Title: gcy-1 (Gld1) in Neurospora crassa

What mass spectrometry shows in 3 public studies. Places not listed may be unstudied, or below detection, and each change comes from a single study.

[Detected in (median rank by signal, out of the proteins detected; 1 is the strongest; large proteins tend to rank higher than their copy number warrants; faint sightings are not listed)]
- conidia  #200 of 3600 (1 study)
- cultured cells  #220 of 3200 (2 studies, 32 to 410)
- mycelium  #370 of 3600 (1 study)